**FA 6:0;O**

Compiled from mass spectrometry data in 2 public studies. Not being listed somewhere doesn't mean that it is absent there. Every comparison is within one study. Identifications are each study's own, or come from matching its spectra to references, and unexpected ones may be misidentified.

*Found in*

• blood plasma (Homo sapiens)  1 study
• HOG cells (Homo sapiens)  1 study

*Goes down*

• human HOG oligodendroglioma cells expressing empty vector | BAY 2402234 vs DMSO, in empty-vector cells | 1.9× (n=8)
• human HOG oligodendroglioma cells expressing IDH1 R132H | BAY 2402234 vs DMSO, in IDH1 R132H cells | 1.7× (n=8)